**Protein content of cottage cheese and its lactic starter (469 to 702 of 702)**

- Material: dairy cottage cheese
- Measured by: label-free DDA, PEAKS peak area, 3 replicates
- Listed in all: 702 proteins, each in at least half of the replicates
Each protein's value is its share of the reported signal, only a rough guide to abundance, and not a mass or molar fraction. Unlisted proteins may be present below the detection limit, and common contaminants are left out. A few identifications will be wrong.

- Annexin A5 (ANXA5) [P81287] from Bos taurus — 1.5 ppm
- CD109 molecule (CD109) [A0A3Q1LTK9] from Bos taurus — 1.5 ppm
- Ig-like domain-containing protein (A0A3Q1LI44) from Bos taurus — 1.5 ppm, detected in 2 of 3
- Cobalamin-independent methionine synthase MetE C-terminal/archaeal domain-containing protein (yhcE) [Q9CHL1] from Lactococcus lactis — 1.5 ppm
- C4b-binding protein alpha chain (C4BPA) [Q28065] from Bos taurus — 1.4 ppm
- Acetoin dehydrogenase complex E1 component beta subunit (LACR_0050) [Q033E4] from Lactococcus lactis — 1.4 ppm, detected in 2 of 3
- Cell division initiation protein DivIVA (ytdB) [Q9CEH7] from Lactococcus lactis — 1.4 ppm
- Large ribosomal subunit protein bL12 (rplL) [Q9CG42] from Lactococcus lactis — 1.4 ppm, detected in 2 of 3
- GMP reductase (guaC) [Q9CGF1] from Lactococcus lactis — 1.4 ppm
- Protein HP-25 homolog 2 (Q2KIU3) from Bos taurus — 1.4 ppm
- Beta-defensin 3 (DEFB3) [P46161] from Bos taurus — 1.4 ppm, detected in 2 of 3
- Hydroxymethylglutaryl-CoA synthase (hmcM) [Q9CFA9] from Lactococcus lactis — 1.4 ppm
- 3-hydroxyisobutyrate dehydrogenase (ywjF) [Q9CDK4] from Lactococcus lactis — 1.4 ppm, detected in 2 of 3
- peptidylprolyl isomerase (A0A3Q1MWV0) from Bos taurus — 1.4 ppm
- Fibrous sheath interacting protein 2 (FSIP2) [F1MB15] from Bos taurus — 1.4 ppm, detected in 2 of 3
- Cofilin-1 (CFL1) [Q5E9F7] from Bos taurus — 1.3 ppm, detected in 2 of 3
- dTDP-4-dehydrorhamnose reductase (LACR_0205) [Q032P9] from Lactococcus lactis — 1.3 ppm
- Rhodanese domain-containing protein (yvaB) [Q9CE24] from Lactococcus lactis — 1.3 ppm
- Retinol-binding protein (RBP4) [G1K122] from Bos taurus — 1.3 ppm
- Legumain (LGMN) [Q95M12] from Bos taurus — 1.3 ppm
- Platelet derived growth factor C (PDGFC) [E1BJY4] from Bos taurus — 1.3 ppm
- Aspartyl/glutamyl-tRNA(Asn/Gln) amidotransferase subunit B (gatB) [Q9CJ41] from Lactococcus lactis — 1.3 ppm, detected in 2 of 3
- DUF948 domain-containing protein (ygaI) [Q9CHU8] from Lactococcus lactis — 1.2 ppm, detected in 2 of 3
- Methyl-accepting chemotaxis-like domain containing protein (LACR_0640) [Q031B5] from Lactococcus lactis — 1.2 ppm, detected in 2 of 3
- Asp23/Gls24 family envelope stress response protein (ytgH) [Q9CEF2] from Lactococcus lactis — 1.2 ppm
- Cell division ATP-binding protein FtsE (ftsE) [Q02ZM7] from Lactococcus lactis — 1.2 ppm
- 5-bromo-4-chloroindolyl phosphate hydrolase (ynhD) [Q9CFX7] from Lactococcus lactis — 1.2 ppm
- Methionine aminopeptidase (pepM) [Q9CHV6] from Lactococcus lactis — 1.2 ppm
- Hypoxanthine phosphoribosyltransferase (hprT) [Q9CFF9] from Lactococcus lactis — 1.2 ppm
- Tissue alpha-L-fucosidase (FUCA1) [Q2KIM0] from Bos taurus — 1.2 ppm
- PDH E1 component beta subunit (pdhB) [Q9CJD6] from Lactococcus lactis — 1.2 ppm, detected in 2 of 3
- Purine biosynthesis transcriptional activator PurR (purR) [P0A3Z9] from Lactococcus lactis — 1.2 ppm
- Biotin carboxylase (accC) [Q9CHF3] from Lactococcus lactis — 1.2 ppm
- Pyruvate carboxylase (pycA) [Q9CHQ7] from Lactococcus lactis — 1.2 ppm, detected in 2 of 3
- SEA domain-containing protein (A0A3Q1LQ52) from Bos taurus — 1.2 ppm, detected in 2 of 3
- Non-classical MHC class I antigen (BOLA-NC1) [F1N4Y5] from Bos taurus — 1.2 ppm
- ABO alpha 1-3-N-acetylgalactosaminyltransferase and alpha 1-3-galactosyltransferase (ABO) [A0A3Q1M8N6] from Bos taurus — 1.2 ppm, detected in 2 of 3
- Serpin A3-5 (SERPINA3-5) [A2I7N1] from Bos taurus — 1.1 ppm
- Malonyl CoA-acyl carrier protein transacylase (fabD) [Q9CHF8] from Lactococcus lactis — 1.1 ppm
- Aspartate aminotransferase (aspC) [Q9CJ46] from Lactococcus lactis — 1.1 ppm
- Serine/threonine protein phosphatase (LACR_2083) [Q02WW2] from Lactococcus lactis — 1.1 ppm
- DEAD-box ATP-dependent RNA helicase CshB (rheB) [Q9CIF3] from Lactococcus lactis — 1.1 ppm
- Synaptobrevin homolog YKT6 (YKT6) [Q3T000] from Bos taurus — 1.1 ppm
- Pyridoxal kinase (PDXK) [Q0II59] from Bos taurus — 1.1 ppm
- DNA gyrase subunit A (gyrA) [Q9CGI5] from Lactococcus lactis — 1.1 ppm
- Glutamine--fructose-6-phosphate aminotransferase [isomerizing] (glmS) [Q9CGT6] from Lactococcus lactis — 1.1 ppm
- NH(3)-dependent NAD(+) synthetase (nadE) [Q9CGJ4] from Lactococcus lactis — 1.1 ppm
- Ras-related protein Rab-8A (RAB8A) [A4FV54] from Bos taurus — 1.1 ppm
- phosphomannomutase (yfgH) [Q9CHZ8] from Lactococcus lactis — 1.1 ppm
- Basic membrane protein A (bmpA) [Q9CFM9] from Lactococcus lactis — 1 ppm
- RAS like proto-onco A (RALA) [Q3ZCK2] from Bos taurus — 0.99 ppm
- Protein disulfide-isomerase (PDIA3) [A5D7E8] from Bos taurus — 0.99 ppm
- DNA gyrase subunit B (gyrB) [Q02ZU5] from Lactococcus lactis — 0.98 ppm
- Glycine--tRNA ligase beta subunit (glyS) [Q9CGK0] from Lactococcus lactis — 0.98 ppm
- NADH dehydrogenase (noxA) [Q9CHB0] from Lactococcus lactis — 0.98 ppm, detected in 2 of 3
- UspA domain-containing protein (yahB) [Q9CJC2] from Lactococcus lactis — 0.98 ppm, detected in 2 of 3
- Universal stress protein UspA related nucleotide-binding protein (LACR_0071) [Q033C4] from Lactococcus lactis — 0.98 ppm, detected in 2 of 3
- Ceruloplasmin (CP) [F1N076] from Bos taurus — 0.98 ppm, detected in 2 of 3
- Beta-1 4-N-acetylgalactosaminyltransferase (B4GALNT3) [F1N0M7] from Bos taurus — 0.97 ppm, detected in 2 of 3
- Selenoprotein M (SELENOM) [E1BKK9] from Bos taurus — 0.97 ppm
- Syndecan binding protein (SDCBP) [F6QH17] from Bos taurus — 0.97 ppm, detected in 2 of 3
- Disintegrin and metalloproteinase domain-containing protein 10 (ADAM10) [Q10741] from Bos taurus — 0.96 ppm, detected in 2 of 3
- Serpin family B member 2 (SERPINB2) [F1N529] from Bos taurus — 0.96 ppm, detected in 2 of 3
- Cartilage associated protein (A0A3Q1MHP8) from Bos taurus — 0.96 ppm, detected in 2 of 3
- Cartilage associated protein (CRTAP) [E1BJ75] from Bos taurus — 0.96 ppm, detected in 2 of 3
- Mannose-6-phosphate isomerase (LACR_0819) [Q030K0] from Lactococcus lactis — 0.95 ppm, detected in 2 of 3
- Orotidine 5'-phosphate decarboxylase (pyrF) [Q9CFW9] from Lactococcus lactis — 0.94 ppm
- Myosin-crossreactive antigen (mycA) [Q9CGY7] from Lactococcus lactis — 0.94 ppm
- Beta-defensin 12 (DEFB12) [P46170] from Bos taurus — 0.94 ppm
- NADH-cytochrome b5 reductase 3 (CYB5R3) [P07514] from Bos taurus — 0.93 ppm, detected in 2 of 3
- Alkyl hydroperoxide reductase (ahpF) [Q9CIL8] from Lactococcus lactis — 0.93 ppm
- Ig-like domain-containing protein (G5E5V1) from Bos taurus — 0.92 ppm
- Lysosomal protective protein (CTSA) [Q3MI05] from Bos taurus — 0.91 ppm
- Fructose-bisphosphate aldolase (ALDOA) [A6QLL8] from Bos taurus — 0.89 ppm, detected in 2 of 3
- Phosphoglycerate mutase 1 (PGAM1) [Q3SZ62] from Bos taurus — 0.89 ppm
- Major cold shock protein (cspE) [Q9CJ38] from Lactococcus lactis — 0.88 ppm, detected in 2 of 3
- D-alanine--D-alanine ligase (ddl) [Q9CIL5] from Lactococcus lactis — 0.87 ppm, detected in 2 of 3
- Heat shock 70 kDa protein 13 (HSPA13) [Q2TBX4] from Bos taurus — 0.84 ppm, detected in 2 of 3
- C-X-C motif chemokine (CXCL3) [F1MD23] from Bos taurus — 0.83 ppm, detected in 2 of 3
- Aldose 1-epimerase family protein (ytjH) [Q9CEC2] from Lactococcus lactis — 0.83 ppm
- Elongation factor 2 (EEF2) [Q3SYU2] from Bos taurus — 0.83 ppm
- C1GALT1-specific chaperone 1 (C1GALT1C1) [Q3SX46] from Bos taurus — 0.83 ppm, detected in 2 of 3
- Prolyl 4-hydroxylase subunit alpha-1 (P4HA1) [Q1RMU3] from Bos taurus — 0.82 ppm
- procollagen-lysine 5-dioxygenase (PLOD1) [G8JKV7] from Bos taurus — 0.81 ppm, detected in 2 of 3
- Phenylalanine--tRNA ligase beta subunit (pheT) [Q9CEB5] from Lactococcus lactis — 0.81 ppm, detected in 2 of 3
- Leucine--tRNA ligase (leuS) [Q9CHB6] from Lactococcus lactis — 0.8 ppm, detected in 2 of 3
- Dehydrogenase (yugC) [Q9CE59] from Lactococcus lactis — 0.8 ppm
- Leukocyte elastase inhibitor (SERPINB1) [Q1JPB0] from Bos taurus — 0.8 ppm
- Alpha-2-antiplasmin (SERPINF2) [P28800] from Bos taurus — 0.8 ppm, detected in 2 of 3
- RNA-binding protein KhpB (ybdD) [Q9CJ71] from Lactococcus lactis — 0.79 ppm, detected in 2 of 3
- UDP-N-acetylenolpyruvoylglucosamine reductase (murB) [Q9CGD5] from Lactococcus lactis — 0.79 ppm
- Elongation factor P (efp) [Q9CHN6] from Lactococcus lactis — 0.78 ppm, detected in 2 of 3
- DhaL domain-containing protein (ybjJ) [Q9CJ16] from Lactococcus lactis — 0.77 ppm
- Dihydroorotase (pyrC) [Q9CGM7] from Lactococcus lactis — 0.76 ppm
- Cpl-7 lysozyme C-terminal domain-containing protein (yrbB) [Q9CF19] from Lactococcus lactis — 0.74 ppm, detected in 2 of 3
- Probable transcriptional regulatory protein LACR_0237 (LACR_0237) [Q032L7] from Lactococcus lactis — 0.74 ppm
- Beta-glucuronidase (GUSB) [A3KMY8] from Bos taurus — 0.74 ppm
- Non-heme iron-binding ferritin (dpsA) [Q9CE23] from Lactococcus lactis — 0.73 ppm, detected in 2 of 3
- Dipeptidyl peptidase 1 (CTSC) [Q3ZCJ8] from Bos taurus — 0.73 ppm, detected in 2 of 3
- Glutamyl aminopeptidase (pepA) [Q9CIH3] from Lactococcus lactis — 0.73 ppm
- Alanine--tRNA ligase (alaS) [Q9CEW0] from Lactococcus lactis — 0.72 ppm
- Transcobalamin-2 (TCN2) [Q9XSC9] from Bos taurus — 0.72 ppm, detected in 2 of 3
- Phenylalanine--tRNA ligase alpha subunit (pheS) [Q02WL3] from Lactococcus lactis — 0.72 ppm, detected in 2 of 3
- Somatomedin-B and thrombospondin type-1 domain-containing protein (SBSPON) [Q32L50] from Bos taurus — 0.7 ppm, detected in 2 of 3
- Ig-like domain-containing protein (LOC104968484) [A0A3Q1MFI7] from Bos taurus — 0.69 ppm
- Enoyl-[acyl-carrier-protein] reductase (fabI) [Q9CI02] from Lactococcus lactis — 0.69 ppm, detected in 2 of 3
- S1 motif domain-containing protein (yciC) [Q9CIS1] from Lactococcus lactis — 0.69 ppm, detected in 2 of 3
- Transcriptional accessory protein (LACR_0319) [Q032E5] from Lactococcus lactis — 0.69 ppm, detected in 2 of 3
- Glucokinase (LACR_2309) [Q02WA8] from Lactococcus lactis — 0.68 ppm, detected in 2 of 3
- Glucokinase (glk) [Q9CE25] from Lactococcus lactis — 0.68 ppm, detected in 2 of 3
- SUF system FeS cluster assembly SufBD N-terminal domain-containing protein (yseF) [Q9CEP8] from Lactococcus lactis — 0.68 ppm, detected in 2 of 3
- Xaa-Pro aminopeptidase Metallo peptidase MEROPS family M24B (LACR_1813) [Q02XL7] from Lactococcus lactis — 0.66 ppm, detected in 2 of 3
- Dipeptidase (pepV) [Q9CH96] from Lactococcus lactis — 0.66 ppm
- dITP/XTP pyrophosphatase (ynbD) [Q9CG29] from Lactococcus lactis — 0.64 ppm, detected in 2 of 3
- Glycine betaine transport ATP-binding protein OpuAA (opuAA) [Q9KIF7] from Lactococcus lactis — 0.63 ppm
- Tryptophan--tRNA ligase (trpS) [Q9CJD1] from Lactococcus lactis — 0.61 ppm
- Biglycan (BGN) [P21809] from Bos taurus — 0.61 ppm
- Oligopeptide ABC trasporter permease protein (optC) [Q9CIL0] from Lactococcus lactis — 0.61 ppm
- STOM protein (STOM) [A8E4P3] from Bos taurus — 0.6 ppm, detected in 2 of 3
- Phospholipase A2 group III (PLA2G3) [E1BEM2] from Bos taurus — 0.59 ppm, detected in 2 of 3
- Phosphoglycerate kinase 1 (PGK1) [Q3T0P6] from Bos taurus — 0.58 ppm
- Ig-like domain-containing protein (A0A3Q1M667) from Bos taurus — 0.57 ppm
- Metal-dependent hydrolase of the beta-lactamase superfamily III (LACR_0757) [Q030Q6] from Lactococcus lactis — 0.57 ppm, detected in 2 of 3
- Metallo-beta-lactamase domain-containing protein (yhcG) [Q9CHL0] from Lactococcus lactis — 0.57 ppm, detected in 2 of 3
- ABC transporter ATP binding protein (ybaB) [Q9CJA0] from Lactococcus lactis — 0.56 ppm
- Regulator of chromosome segregation-like C-terminal domain-containing protein (yxdB) [Q9CDH3] from Lactococcus lactis — 0.56 ppm
- Prophage pi2 protein 01 integrase (pi201) [Q9CGT4] from Lactococcus lactis — 0.55 ppm, detected in 2 of 3
- NADH dehydrogenase FAD-containing subunit (LACR_0886) [Q030D7] from Lactococcus lactis — 0.55 ppm
- N-acetylglucosamine-1-phosphotransferase subunit gamma (GNPTG) [Q58CS8] from Bos taurus — 0.55 ppm
- Transforming growth factor beta receptor 3 (TGFBR3) [E1B9H5] from Bos taurus — 0.55 ppm
- H2B clustered histone 14 (H2BC14) [A0A3Q1M4L6] from Bos taurus — 0.54 ppm
- 4-hydroxy-tetrahydrodipicolinate reductase (dapB) [Q9CFC0] from Lactococcus lactis — 0.53 ppm
- Nectin cell adhesion molecule 2 (NECTIN2) [A0A3Q1MRJ9] from Bos taurus — 0.53 ppm, detected in 2 of 3
- D-alanine--D-alanyl carrier protein ligase (dltA) [Q9CG49] from Lactococcus lactis — 0.53 ppm
- Complement component C6 (C6) [Q29RU4] from Bos taurus — 0.53 ppm, detected in 2 of 3
- Hypoxia up-regulated 1 (HYOU1) [A0A3Q1MBP1] from Bos taurus — 0.52 ppm, detected in 2 of 3
- Pre-B lymphocyte 1 (VPREB1) [A0A3Q1LWV4] from Bos taurus — 0.51 ppm
- DNA-directed RNA polymerase subunit beta' (rpoC) [Q9CEN7] from Lactococcus lactis — 0.51 ppm
- 2,3,4,5-tetrahydropyridine-2,6-dicarboxylate N-acetyltransferase (dapH) [Q9CIS5] from Lactococcus lactis — 0.51 ppm, detected in 2 of 3
- Metalloendopeptidase (BMP1) [E1BEV7] from Bos taurus — 0.5 ppm
- L-lactate dehydrogenase (A0A3Q1M4R3) from Bos taurus — 0.49 ppm
- Protein S100-A12 (S100A12) [P79105] from Bos taurus — 0.49 ppm, detected in 2 of 3
- Alkyl hydroperoxide reductase large subunit (LACR_0384) [Q031Y1] from Lactococcus lactis — 0.49 ppm
- Carbamate kinase (LACR_2318) [Q02W99] from Lactococcus lactis — 0.46 ppm, detected in 2 of 3
- Carbamate kinase (arcC2) [Q9CE17] from Lactococcus lactis — 0.46 ppm, detected in 2 of 3
- Membrane protease subunit stomatin/prohibitin family (LACR_0782) [Q030N2] from Lactococcus lactis — 0.46 ppm, detected in 2 of 3
- Flotillin-like protein (floL) [Q9CHJ2] from Lactococcus lactis — 0.46 ppm, detected in 2 of 3
- FMN-dependent NADH:quinone oxidoreductase 2 (azoR2) [Q9CIH9] from Lactococcus lactis — 0.45 ppm, detected in 2 of 3
- Heat shock protein HSP 90-beta (HSP90AB1) [Q76LV1] from Bos taurus — 0.45 ppm, detected in 2 of 3
- Annexin A2 (ANXA2) [P04272] from Bos taurus — 0.44 ppm
- Toxic anion resistance protein (ynhC) [Q9CFX8] from Lactococcus lactis — 0.44 ppm, detected in 2 of 3
- Phospho-beta-glucosidase (yrcA) [Q9CF10] from Lactococcus lactis — 0.44 ppm, detected in 2 of 3
- S-adenosylmethionine:tRNA ribosyltransferase-isomerase (queA) [Q9CFA6] from Lactococcus lactis — 0.43 ppm, detected in 2 of 3
- procollagen-lysine 5-dioxygenase (PLOD3) [F1MET0] from Bos taurus — 0.43 ppm, detected in 2 of 3
- Phosphoribosylamine--glycine ligase (purD) [Q9ZF44] from Lactococcus lactis — 0.43 ppm, detected in 2 of 3
- DNA-directed RNA polymerase subunit beta (rpoB) [Q9CEN6] from Lactococcus lactis — 0.43 ppm, detected in 2 of 3
- Uncharacterized protein (yvcA) [Q9CE09] from Lactococcus lactis — 0.42 ppm
- Anterior gradient 2 protein disulphide isomerase family member (AGR2) [F1N3J3] from Bos taurus — 0.4 ppm
- Protein AMBP (AMBP) [P00978] from Bos taurus — 0.4 ppm, detected in 2 of 3
- Agrin (AGRN) [A0A3Q1LTY7] from Bos taurus — 0.4 ppm, detected in 2 of 3
- 3-hydroxyacyl-[acyl-carrier-protein] dehydratase FabZ (fabZ2) [Q9CHF4] from Lactococcus lactis — 0.39 ppm, detected in 2 of 3
- 3beta-hydroxysteroid 3-dehydrogenase (HSD17B7) [A4FUD2] from Bos taurus — 0.39 ppm, detected in 2 of 3
- MBL associated serine protease 1 (MASP1) [A0A3Q1MG08] from Bos taurus — 0.38 ppm, detected in 2 of 3
- GTPase Obg (obg) [Q02XY2] from Lactococcus lactis — 0.38 ppm, detected in 2 of 3
- Uridylate kinase (pyrH) [Q02WC4] from Lactococcus lactis — 0.38 ppm, detected in 2 of 3
- Deoxyuridine 5'-triphosphate nucleotidohydrolase (dut) [Q9CJ30] from Lactococcus lactis — 0.38 ppm
- ABC transporter ATP-binding protein (ysfB) [Q9CEP3] from Lactococcus lactis — 0.36 ppm, detected in 2 of 3
- Predicted oxidoreductase Myosin-crossreactive antigen ortholog (LACR_1029) [Q02ZQ5] from Lactococcus lactis — 0.35 ppm
- Nicotinate phosphoribosyltransferase (ylaF) [Q9CGJ6] from Lactococcus lactis — 0.34 ppm, detected in 2 of 3
- Transcription antitermination protein NusB (nusB) [Q030T8] from Lactococcus lactis — 0.34 ppm
- HPr kinase/phosphorylase (hprK) [Q031B7] from Lactococcus lactis — 0.34 ppm, detected in 2 of 3
- Cystathionine beta-lyase (ygbD) [Q9CHU1] from Lactococcus lactis — 0.33 ppm
- Glutamate synthase large subunit (gltB) [Q9CG24] from Lactococcus lactis — 0.33 ppm, detected in 2 of 3
- Pregnancy zone protein (LOC506828) [F1MJK3] from Bos taurus — 0.33 ppm
- UPF0145 protein YjfJ (yjfJ) [Q9CH08] from Lactococcus lactis — 0.32 ppm
- G protein subunit alpha 13 (GNA13) [G5E6P3] from Bos taurus — 0.32 ppm, detected in 2 of 3
- Peptide methionine sulfoxide reductase MsrA 1 (msrA1) [Q9CFC8] from Lactococcus lactis — 0.32 ppm, detected in 2 of 3
- Alpha-mannosidase (MAN2A2) [A0A3Q1M671] from Bos taurus — 0.32 ppm, detected in 2 of 3
- Jumonji domain containing 8 (JMJD8) [F1MPX6] from Bos taurus — 0.31 ppm, detected in 2 of 3
- Calreticulin (CALR) [P52193] from Bos taurus — 0.31 ppm, detected in 2 of 3
- Iduronate 2-sulfatase (IDS) [F1N2D5] from Bos taurus — 0.31 ppm, detected in 2 of 3
- PDZ domain-containing protein GIPC2 (GIPC2) [Q1JQD4] from Bos taurus — 0.3 ppm, detected in 2 of 3
- RAB1A member RAS onco family (RAB1A) [A1L528] from Bos taurus — 0.3 ppm, detected in 2 of 3
- Cell division protein SepF (sepF) [Q9CEH4] from Lactococcus lactis — 0.3 ppm, detected in 2 of 3
- Calcineurin B homologous protein 1 (CHP1) [Q3SYS6] from Bos taurus — 0.29 ppm, detected in 2 of 3
- Renin receptor (ATP6AP2) [P81134] from Bos taurus — 0.29 ppm, detected in 2 of 3
- tRNA-binding domain-containing protein (ydjD) [Q9CIH0] from Lactococcus lactis — 0.29 ppm, detected in 2 of 3
- Small ribosomal subunit protein uS8 (rpsH) [Q02W39] from Lactococcus lactis — 0.27 ppm, detected in 2 of 3
- CoA-binding domain-containing protein (ybfE) [Q9CJ51] from Lactococcus lactis — 0.27 ppm
- Solute carrier family 7 member 4 (SLC7A4) [E1BCI3] from Bos taurus — 0.27 ppm, detected in 2 of 3
- Ribonuclease J (yqgA) [Q9CF63] from Lactococcus lactis — 0.27 ppm, detected in 2 of 3
- Hemoglobin subunit beta (HBB) [P02070] from Bos taurus — 0.27 ppm, detected in 2 of 3
- SPFH domain-containing protein (yniH) [Q9CFW5] from Lactococcus lactis — 0.26 ppm, detected in 2 of 3
- SPFH domain-containing protein (LACR_1481) [Q02YI2] from Lactococcus lactis — 0.26 ppm, detected in 2 of 3
- Semaphorin-3C (SEMA3C) [A7MB70] from Bos taurus — 0.26 ppm, detected in 2 of 3
- STX3 protein (STX3) [A6QLH3] from Bos taurus — 0.25 ppm, detected in 2 of 3
- Transforming growth factor beta-1 proprotein (TGFB1) [P18341] from Bos taurus — 0.25 ppm, detected in 2 of 3
- Mucin 20 cell surface associated (MUC20) [A0A3Q1M6U9] from Bos taurus — 0.24 ppm
- Protein S100-A8 (S100A8) [P28782] from Bos taurus — 0.24 ppm, detected in 2 of 3
- PF03932 family protein CutC (yuhE) [Q9CE53] from Lactococcus lactis — 0.24 ppm, detected in 2 of 3
- PF03932 family protein CutC (cutC) [Q02WE0] from Lactococcus lactis — 0.24 ppm, detected in 2 of 3
- Bone morphogenetic protein 3 (BMP3) [P22444] from Bos taurus — 0.23 ppm, detected in 2 of 3
- Small COPII coat GTPase SAR1A (SAR1A) [Q3T0D7] from Bos taurus — 0.23 ppm, detected in 2 of 3
- UspA domain-containing protein (yobA) [Q9CFU3] from Lactococcus lactis — 0.23 ppm, detected in 2 of 3
- Leucine rich repeat containing 26 (LRRC26) [G3N2S4] from Bos taurus — 0.23 ppm, detected in 2 of 3
- Parkinson disease protein 7 homolog (PARK7) [Q5E946] from Bos taurus — 0.22 ppm, detected in 2 of 3
- 6-phosphogluconate dehydrogenase decarboxylating (PGD) [A0A3S5ZPM3] from Bos taurus — 0.21 ppm, detected in 2 of 3
- Phosphate-binding protein (pstE) [Q9CEW4] from Lactococcus lactis — 0.21 ppm, detected in 2 of 3
- Phosphate-binding protein (LACR_1881) [Q02XF5] from Lactococcus lactis — 0.21 ppm, detected in 2 of 3
- Carbamoyl-phosphate synthase small chain (carA) [Q02XW7] from Lactococcus lactis — 0.2 ppm, detected in 2 of 3
- RAB1B member RAS onco family (RAB1B) [A0A3Q1MWA3] from Bos taurus — 0.19 ppm, detected in 2 of 3
- Terpene cyclase/mutase family member (LSS) [F1MTJ9] from Bos taurus — 0.19 ppm
- Olfactomedin like 3 (OLFML3) [A0A452DIF8] from Bos taurus — 0.18 ppm, detected in 2 of 3
- Follistatin (FST) [P50291] from Bos taurus — 0.18 ppm, detected in 2 of 3
- propionate--CoA ligase (ACSS2) [A7YWF1] from Bos taurus — 0.17 ppm, detected in 2 of 3
- 14-3-3 protein zeta/delta (YWHAZ) [P63103] from Bos taurus — 0.17 ppm, detected in 2 of 3
- Endoplasmic reticulum lectin (ERLEC1) [F1MGK3] from Bos taurus — 0.16 ppm, detected in 2 of 3
- Heat shock 70 kDa protein 1A (HSPA1A) [Q27975] from Bos taurus — 0.16 ppm, detected in 2 of 3
- Signal recognition particle receptor FtsY (ftsY) [Q9CHB9] from Lactococcus lactis — 0.16 ppm, detected in 2 of 3
- C11H2ORF7 protein (PRADC1) [A6QQW5] from Bos taurus — 0.15 ppm, detected in 2 of 3
- Ribonucleoside-triphosphate reductase / ribonucleoside-triphosphate reductase class III catalytic subunit (LACR_0277) [Q032I4] from Lactococcus lactis — 0.13 ppm, detected in 2 of 3
- Anaerobic ribonucleoside-triphosphate reductase (nrdD) [Q9CIT3] from Lactococcus lactis — 0.13 ppm, detected in 2 of 3
- Protein-L-isoaspartate O-methyltransferase (PCMT1) [G3MZZ6] from Bos taurus — 0.13 ppm, detected in 2 of 3
- cGMP-dependent protein kinase (PRKG2) [F1MDQ6] from Bos taurus — 0.12 ppm, detected in 2 of 3
- Alpha-mannosidase (MAN2A1) [F1N7T2] from Bos taurus — 0.12 ppm, detected in 2 of 3
- DNA polymerase I (polA) [Q9CDS1] from Lactococcus lactis — 0.1 ppm, detected in 2 of 3
- Signal recognition particle receptor subunit alpha (SRPRA) [Q3MHE8] from Bos taurus — 0.1 ppm, detected in 2 of 3
- Regakine-1 (P82943) from Bos taurus — 0.1 ppm, detected in 2 of 3
- SRCR domain-containing protein (LOC787904) [A0A3Q1MHR7] from Bos taurus — 0.098 ppm, detected in 2 of 3
- ABC transporter ATP binding and permease protein (ydaG) [Q9CIP6] from Lactococcus lactis — 0.08 ppm, detected in 2 of 3
- ABC-type multidrug transport system ATPase and permease component (LACR_0346) [Q032B9] from Lactococcus lactis — 0.08 ppm, detected in 2 of 3
- Prophage pi1 protein 03 transcriptional regulator (pi103) [Q9CIC6] from Lactococcus lactis — 0.078 ppm, detected in 2 of 3
- Polyribonucleotide nucleotidyltransferase (pnp) [Q9CEI6] from Lactococcus lactis — 0.074 ppm, detected in 2 of 3
- Rab GDP dissociation inhibitor alpha (GDI1) [P21856] from Bos taurus — 0.036 ppm, detected in 2 of 3